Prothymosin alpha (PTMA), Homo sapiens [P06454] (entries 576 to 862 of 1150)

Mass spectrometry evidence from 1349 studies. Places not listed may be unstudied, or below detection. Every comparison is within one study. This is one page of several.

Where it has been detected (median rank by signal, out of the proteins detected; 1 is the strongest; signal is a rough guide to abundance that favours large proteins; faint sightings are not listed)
* C-28/I2 cells — #1000 of 3800 (1 study)
* H1299 cells — #1400 of 7300 (3 studies, 250 to 2300)
* triple-negative breast cancer cells — #810 of 2300 (1 study)
* astrocytes (Homo sapiens with Human immunodeficiency virus 1 with Severe acute respiratory syndrome coronavirus 2) — #1300 of 5600 (1 study)
* SCC61 cells — #980 of 3300 (1 study)
* differentiated neural progenitor cells — #1300 of 5900 (1 study)
* MDA-MB-435 cells — #770 of 2000 (1 study)
* prostate tumor xenograft — #660 of 1500 (1 study)
* nasal epithelium ALI culture — #1100 of 4300 (1 study)
* ocular surface — #690 of 1600 (1 study)
* HFF-1 cells (Homo sapiens with Human betaherpesvirus 5) — #1200 of 5100 (1 study)
* skin — #1000 of 3400 (9 studies, middle half 300 to 2000)
* BT-20 cells — #1300 of 6000 (2 studies, 1100 to 1600)
* glioma stem cells — #1600 of 8500 (2 studies, 58 to 3200)
* small intestine epithelium — #520 of 890 (1 study)
* testis — #1100 of 3900 (2 studies, 990 to 1200)
* SiHa cells — #670 of 1400 (1 study)
* iPSC-derived endothelial cells — #1400 of 6700 (1 study)
* SF188 cells — #940 of 2800 (1 study)
* SGBS preadipocytes — #910 of 2600 (1 study)
* retinal pigment epithelium — #1500 of 7100 (1 study)
* HSMM-C3 cells — #1200 of 4100 (1 study)
* Patu-T cells — #960 of 2800 (1 study)
* coronary artery — #540 of 880 (1 study)
* epiretinal membrane — #620 of 1200 (1 study)
* iPSC-derived neuronal cells — #1600 of 7600 (1 study)
* epithelium overlying fibroblastic foci — #920 of 2500 (1 study)
* tumor — #1400 of 6200 (1 study)
* lentoid bodies — #1700 of 8700 (1 study)
* muscle-tendon tissue — #1000 of 3000 (1 study)
* UMRC-2 cells — #910 of 2400 (1 study)
* IMR-90 cells — #1600 of 7500 (1 study)
* cytotrophoblast progenitor cells — #1000 of 2900 (1 study)
* HepaRG cells — #900 of 2300 (2 studies, 470 to 1300)
* OKF6/TERT1 cells — #1200 of 4100 (1 study)
* sensorimotor cortex — #1100 of 3200 (1 study)
* glomerulus — #820 of 1800 (4 studies, 190 to 980)
* rectal cancer — #1200 of 4000 (1 study)
* cortical plate — #980 of 2600 (1 study)
* pancreatic neuroendocrine neoplasm — #1600 of 7000 (1 study)
* PC-3 and PC-3M cells — #1000 of 2600 (1 study)
* gastric tumor tissue — #760 of 1500 (1 study)
* kidney tubulointerstitium — #1600 of 6800 (1 study)
* intestinal organoid monolayers (Homo sapiens with microbial community) — #1600 of 6300 (1 study)
* hepatic stellate cells — #1600 of 6400 (1 study)
* ovarian clear cell carcinoma cells — #1600 of 6100 (1 study)
* right atrium — #1500 of 5200 (2 studies, 1200 to 1700)
* sputum — #870 of 1800 (1 study)
* A549 cells (Homo sapiens with Human adenovirus C serotype 5) — #1500 of 5600 (1 study)
* cerebrospinal fluid — #660 of 1000 (1 study)
* Burkitt lymphoma tumor — #1400 of 4900 (1 study)
* kidney — #1000 of 2500 (5 studies, 80 to 1300)
* podocytes — #1000 of 2400 (1 study)
* anterior lens capsule — #1500 of 5500 (1 study)
* astrocytes — #1600 of 5600 (1 study)
* gastric tumor stroma — #840 of 1500 (1 study)
* HFFF-TERT fibroblasts (Homo sapiens with Human betaherpesvirus 5) — #1900 of 7800 (1 study)
* GSC456 glioblastoma stem cells — #1800 of 7000 (1 study)
* prostate — #1100 of 2500 (4 studies, 170 to 2800)
* exocrine pancreas — #1600 of 5800 (2 studies, 210 to 3100)
* middle temporal gyrus — #1200 of 3200 (1 study)
* liver — #1500 of 4900 (11 studies, middle half 720 to 1900)
* bone marrow mesenchymal stromal cells — #1700 of 5800 (1 study)
* soleus muscle — #1700 of 5800 (1 study)
* nasal mucosa — #1100 of 2400 (2 studies, 420 to 1700)
* upper respiratory tract swabs (Homo sapiens with Severe acute respiratory syndrome coronavirus 2) — #780 of 1200 (1 study)
* mammary epithelial and breast cancer cell lines — #1500 of 4300 (1 study)
* skeletal muscle — #1200 of 3000 (5 studies, 460 to 2500)
* lymph node perfusate — #860 of 1500 (1 study)
* dermal microvascular endothelial cells — #1800 of 6700 (2 studies, 1700 to 2000)
* kidney cortex — #1500 of 4600 (2 studies, 860 to 2200)
* pancreatic stroma — #1000 of 2000 (1 study)
* MEL202 R625G-DEG cells — #2000 of 7900 (1 study)
* CHME3 cells — #1400 of 3800 (1 study)
* A673 cells — #1800 of 5900 (2 studies, 530 to 3000)
* pancreas — #1800 of 6200 (3 studies, 760 to 4000)
* HFFF-TERT fibroblasts (Homo sapiens with Vaccinia virus) — #1900 of 6900 (2 studies, 1100 to 2800)
* bronchial epithelial cells — #1400 of 3700 (3 studies, 45 to 2500)
* entorhinal cortex — #1600 of 4800 (1 study)
* anus — #1200 of 2600 (1 study)
* granulosa cells — #1500 of 4000 (4 studies, 430 to 2000)
* meibomian gland carcinoma cells — #1500 of 3800 (1 study)
* NCI-H1568 cells — #2100 of 7200 (1 study)
* HFFF2 cells — #2000 of 6700 (1 study)
* cerebral cortex — #1700 of 4700 (4 studies, 59 to 4600)
* metastatic tumor — #1100 of 2100 (1 study)
* hepatocyte spheroids — #1400 of 3200 (3 studies, 620 to 1600)
* Tig120 fibroblasts — #1500 of 3500 (1 study)
* endometrial stromal cells — #880 of 1300 (1 study)
* hepatocytes — #1600 of 4100 (7 studies, 880 to 2700)
* pancreatic islets — #1700 of 4700 (3 studies, 800 to 4300)
* blood platelets — #1100 of 1900 (1 study)
* NALM-6 cells — #2200 of 8100 (1 study)
* HFFF-TERT fibroblasts — #2100 of 6900 (2 studies, 1300 to 2800)
* placental villi — #1400 of 3200 (1 study)
* OV231 cells — #2100 of 7200 (1 study)
* midbrain organoids — #1700 of 4400 (2 studies, 720 to 2600)
* mural thrombus — #1100 of 1700 (1 study)
* Ewing sarcoma xenograft tumors (Homo sapiens with Mus musculus) — #1900 of 5600 (1 study)
* colon mucosa — #1600 of 3700 (4 studies, 490 to 2900)
* lung tumor — #2000 of 5700 (4 studies, 480 to 2600)
* RH36 cells — #1700 of 4300 (1 study)
* placental villi (Homo sapiens with Zika virus) — #1500 of 3200 (1 study)
* HaCaT cells (Homo sapiens with Human alphaherpesvirus 1) — #2000 of 5800 (1 study)
* MO3.13 cells — #1100 of 1700 (1 study)
* cortical organoids — #1700 of 4100 (4 studies, 130 to 3700)
* heart left ventricle — #1700 of 4000 (4 studies, 1100 to 2700)
* T-ALL cells — #1900 of 4800 (2 studies, 27 to 3800)
* valve interstitial cells — #2400 of 7600 (1 study)
* premotor cortex — #1700 of 3700 (1 study)
* OE19 cells — #1600 of 3200 (1 study)
* left atrium — #2100 of 5300 (1 study)
* exocrine pancreas parenchyma — #1400 of 2500 (1 study)
* skeletal muscle fibers — #1400 of 2300 (2 studies, 1000 to 1700)
* myospheres — #1400 of 2500 (1 study)
* MFM223 and MDA-MB-231 cells — #2400 of 6900 (1 study)
* induced neurons — #2200 of 5900 (3 studies, 2200 to 2700)
* stratum corneum — #1700 of 3500 (1 study)
* hippocampus — #2000 of 4800 (3 studies, 910 to 2500)
* cancer cell lines — #2400 of 6900 (2 studies, 1100 to 3800)
* intestinal epithelial cell monolayers — #2200 of 5500 (1 study)
* Ishikawa cells — #2200 of 5400 (2 studies, 200 to 4100)
* pelvis — #2200 of 5400 (1 study)
* CA1 region of hippocampus — #2200 of 5300 (1 study)
* proximal tubular epithelial cells — #2400 of 6400 (1 study)
* prefrontal cortex — #2800 of 8500 (1 study)
* olfactory bulb — #1800 of 3300 (1 study)
* left ventricle — #2100 of 4700 (4 studies, 1400 to 2400)
* heart — #2000 of 4200 (3 studies, 1100 to 2800)
* intracellular in epithelial cells (Pseudomonas aeruginosa with Homo sapiens) — #2000 of 4200 (1 study)
* KM12L4a cells — #2300 of 5600 (1 study)
* PEO1 cells — #2500 of 6300 (1 study)
* GAMG cells — #2600 of 7000 (2 studies, 880 to 4300)
* ACH-3P cells — #1600 of 2600 (1 study)
* left ventricle myocardium — #1700 of 2800 (1 study)
* bronchial epithelial cells (Homo sapiens with Severe acute respiratory syndrome-related coronavirus) — #2300 of 5400 (1 study)
* SCC13 cells — #2100 of 4400 (1 study)
* MDA-MB-415 cells — #2000 of 4000 (1 study)
* fibroblasts (Homo sapiens with Human betaherpesvirus 5) — #2700 of 6900 (1 study)
* LM2 cells — #2800 of 7400 (1 study)
* trigeminal ganglion — #1600 of 2300 (1 study)
* peripheral blood leukocytes — #2100 of 4100 (1 study)
* cultured adipocytes — #2500 of 6000 (1 study)
* meninges — #1600 of 2400 (1 study)
* medulloblastoma — #2900 of 7700 (2 studies, 300 to 5500)
* HCC1937 cells — #2100 of 4100 (1 study)
* 92-1 cells — #1800 of 2900 (1 study)
* liver spheroids — #2000 of 3600 (2 studies, 750 to 3300)
* hippocampal graft (Homo sapiens with Mus musculus) — #2900 of 7600 (1 study)
* brain — #2600 of 5700 (2 studies, 1700 to 3400)
* HLE-B3 cells — #2300 of 4600 (1 study)
* 2102Ep cells — #2000 of 3200 (1 study)
* fibroblasts — #2700 of 5700 (6 studies, 830 to 3400)
* skull — #2600 of 5100 (1 study)
* U-87 MG cells — #3200 of 7900 (2 studies, 580 to 5900)
* BT40 cells — #2500 of 4600 (1 study)
* MDA-MB-231-LM2 cells — #2800 of 5600 (1 study)
* bladder cancer cell lines — #2600 of 4900 (1 study)
* placenta barrier model — #3200 of 7000 (1 study)
* head and neck squamous cell carcinoma tumor — #3800 of 9200 (1 study)
* bronchial epithelial cells (Homo sapiens with Severe acute respiratory syndrome coronavirus 2) — #2900 of 5400 (1 study)
* perirhinal cortex — #2800 of 4900 (1 study)
* aortic valve — #2500 of 3800 (1 study)
* white matter — #3000 of 5200 (2 studies, 2500 to 3500)
* brainstem — #2700 of 4000 (1 study)
* craniopharyngioma — #3100 of 5300 (1 study)
* SCaBER cells — #3200 of 5400 (1 study)
* iPSC-derived microglia — #3500 of 6500 (3 studies, 460 to 4800)
* OECM-1 cells — #3600 of 6700 (1 study)
* SK-MEL-28 cells — #3700 of 7000 (2 studies, 530 to 6800)
* UM-UC-3 cells — #3200 of 5200 (1 study)
* vertebra bone marrow — #3300 of 5400 (1 study)
* HEK293T cells (Homo sapiens with Severe acute respiratory syndrome coronavirus 2) — #3200 of 5200 (1 study)
* interventricular septum — #3400 of 5400 (1 study)
* kidney tubules — #3300 of 5000 (1 study)
* pelvis bone marrow — #3500 of 5500 (1 study)
* MRC-5 cells (Homo sapiens with Simian adenovirus Y25 with Severe acute respiratory syndrome coronavirus 2) — #3700 of 5900 (1 study)
* Hep3B2.1-7 cells — #3900 of 6600 (1 study)
* SNU-423 cells — #4000 of 6600 (1 study)
* K029A cells — #4200 of 6600 (1 study)
* VL-17A cells — #4100 of 6100 (1 study)
* synovial membrane — #4500 of 7000 (1 study)
* LS180 cells — #5800 of 11000 (1 study)
* LNCaP AI cells — #4700 of 6700 (1 study)
* D283 Med cells — #5800 of 9600 (1 study)
* NCI-H660 cells — #5800 of 9500 (1 study)
* 1321N1 cells — #6300 of 11000 (1 study)
* medulloblastoma tumor — #5600 of 8300 (1 study)

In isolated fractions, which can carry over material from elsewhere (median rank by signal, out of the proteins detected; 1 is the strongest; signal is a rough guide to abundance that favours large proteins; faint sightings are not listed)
* neuroblastoma tumoroids, culture medium — #2 of 1200 (1 study)
* BEAS-2B cells, cytoplasm — #5 of 3800 (1 study)
* MDA-MB-231 cells, membranes — #8 of 4300 (1 study)
* MDA-MB-231 cells, cytosol — #13 of 4200 (1 study)
* HEK293F cells, cytosol — #14 of 2900 (1 study)
* U937 cells, culture medium — #14 of 2100 (1 study)
* MDS-L cells, nucleus — #17 of 2400 (1 study)
* HEK293F cells, cytoplasm — #31 of 5700 (1 study)
* BEAS-2B cells, nucleus — #25 of 3600 (1 study)
* HL-60 cells, nucleus — #19 of 1900 (1 study)
* endothelial cell-pericyte junctions, cell-cell junctions — #12 of 630 (1 study)
* neuroblastoma xenograft, plasma membrane — #32 of 4300 (1 study)
* OMM2.5 cells, extracellular vesicles — #22 of 1600 (1 study)
* HD-MB03 cells, nucleus — #26 of 2200 (1 study)
* THP-1 cells, culture medium — #25 of 2000 (1 study)
* UL3 cells, acid-soluble proteins — #16 of 340 (1 study)
* THP-1 macrophages, culture medium — #26 of 820 (2 studies, 1 to 51)
* NBL-S cells, plasma membrane — #82 of 4800 (1 study)
* MIA PaCa-2 cells, soluble fraction — #62 of 2000 (1 study)
* granulosa cells, culture medium — #13 of 85 (1 study)
* MEG-01 cells, secretome — #69 of 2300 (1 study)
* MCF7 cells, cytosol — #41 of 810 (1 study)
* colorectal cancer cell lines, culture medium — #97 of 4100 (1 study)
* stomach, ultrafiltrate below 10 kDa — #67 of 1700 (1 study)
* monocyte-derived macrophages, culture medium — #50 of 930 (1 study)
* NGP cells, plasma membrane — #130 of 5500 (1 study)
* MDA-MB-231 cells, perchloric acid-soluble fraction — #44 of 540 (1 study)
* HCT116 cells, cytoplasm — #110 of 3200 (1 study)
* MIA PaCa-2 cells, culture medium — #98 of 2600 (2 studies, 62 to 140)
* 3D bone model, culture medium — #97 of 2300 (1 study)
* pancreatic ductal adenocarcinoma cells, secretome — #120 of 3100 (1 study)
* lung, soluble fraction — #100 of 2300 (1 study)
* iPSC-derived motor neurons, synaptosomes — #130 of 3300 (1 study)
* MCF-7 cells, culture medium — #55 of 580 (1 study)
* RKO cells, culture medium — #110 of 2200 (1 study)
* A549 cells, cytosol (Homo sapiens with Influenza A virus) — #40 of 240 (1 study)
* SH-SY5Y cells, plasma membrane — #180 of 4600 (1 study)
* BLaER1 cells, chromatin — #190 of 4800 (1 study)
* BxPC-3 cells, culture medium — #140 of 2600 (1 study)
* KG-1a cells, SMA-resistant membranes — #150 of 2700 (1 study)
* tumoroids, culture medium — #79 of 760 (1 study)
* brain microvascular endothelial cells, culture medium — #120 of 1700 (1 study)
* A549 cells, cytosol — #44 of 210 (1 study)
* Ewing sarcoma xenograft tumors, plasma membrane (Homo sapiens with Mus musculus) — #140 of 1800 (1 study)
* H1299 cells, extracellular vesicles — #83 of 640 (1 study)
* 16HBE14o- cells, microvesicles (Homo sapiens with Mycobacteroides abscessus) — #220 of 4500 (1 study)
* HEK293 cells, culture medium — #170 of 2500 (1 study)
* breast cancer cell lines, culture medium — #130 of 1500 (1 study)
* IMR-5 cells, plasma membrane — #240 of 4500 (1 study)
* neutrophils, neutrophil extracellular traps — #91 of 640 (1 study)
* foreskin fibroblasts, cytoplasm — #290 of 5900 (1 study)
* hippocampus, lysis buffer extract — #250 of 4300 (1 study)
* retina, lysis buffer extract — #260 of 4400 (1 study)
* C91/PL cells, virions (Homo sapiens with Human T-lymphotropic virus 1) — #180 of 2100 (1 study)
* HEK293F cells, sucrose cushion pellet — #180 of 2000 (1 study)
* fibroblasts, cytosol — #320 of 6100 (1 study)
* fibroblasts, cytosol (Homo sapiens with Murine respirovirus) — #340 of 5900 (1 study)
* HEK293 cells, nucleoplasm — #280 of 3700 (2 studies, 230 to 330)
* 16HBE14o- cells, extracellular vesicles — #130 of 830 (1 study)
* neutrophils, cytosol — #97 of 450 (1 study)
* wound fluid, peptide fraction (<30 kDa filtrate) — #140 of 840 (1 study)
* prostate cancer cells, culture medium — #280 of 3600 (2 studies, 4 to 570)
* T-47D cells, extracellular vesicles — #130 of 690 (1 study)
* NLF cells, plasma membrane — #330 of 4300 (1 study)
* PANC-1 cells, culture medium — #250 of 2200 (2 studies, 42 to 450)
* NALM-6 cells, SMA-resistant membranes — #130 of 580 (1 study)
* ASC52telo cells, extracellular vesicles — #320 of 3700 (1 study)
* SW480 cells, culture medium — #330 of 3700 (2 studies, 120 to 530)
* SU-DHL-5 cells, chromatin — #320 of 3400 (1 study)
* YTS-1 cells, extracellular vesicles — #120 of 410 (1 study)
* SUIT-2 cells, culture medium — #250 of 1900 (1 study)
* fibroblasts, ribosomes — #120 of 400 (1 study)
* AC16 cells, extracellular vesicles — #270 of 2000 (1 study)
* HCT116 cells, membranes — #370 of 3800 (1 study)
* HEK293F cells, microsomes — #370 of 3500 (1 study)
* Jurkat cells, SMA-resistant membranes — #240 of 1500 (1 study)
* HEK293T cells, mitochondria — #330 of 2700 (2 studies, 240 to 420)
* urine, extracellular vesicles — #220 of 1200 (2 studies, 49 to 400)
* AsPC-1 cells, culture medium — #240 of 1300 (1 study)
* N/TERT keratinocytes, culture medium — #180 of 740 (1 study)
* HCT116 cells, culture medium — #340 of 2400 (2 studies, 190 to 490)
* HEK293 cells, extracellular vesicles — #190 of 770 (1 study)
* HEK293 cells, soluble fraction — #460 of 4300 (1 study)
* lung, insoluble fraction — #260 of 1400 (1 study)
* Kelly cells, plasma membrane — #410 of 3400 (1 study)
* bronchoalveolar lavage fluid, depleted of abundant proteins — #290 of 1700 (1 study)
* circulating angiogenic cells, culture medium — #250 of 1100 (1 study)
* retina, RIPA buffer extract — #500 of 4600 (1 study)
* apoptotic bodies, extracellular vesicles — #360 of 2200 (1 study)
* MDA-MB-231 cells, extracellular vesicles — #330 of 1900 (3 studies, 270 to 610)
* lung cancer cell lines, culture medium — #490 of 4100 (1 study)
* ascites, extracellular vesicles — #430 of 2900 (1 study)
* MDA-MB-468 cells, culture medium — #390 of 2400 (1 study)
* HEK293 cells, polysome fractions 11-20 — #380 of 2300 (1 study)
* hippocampus, RIPA buffer extract — #530 of 4200 (1 study)
* HEK293 cells, nucleus — #300 of 1200 (1 study)
* HS-5 cells, culture medium — #380 of 1900 (1 study)
* SK-N-AS cells, plasma membrane — #590 of 4400 (1 study)
* pancreatic stellate cells, culture medium — #410 of 2100 (1 study)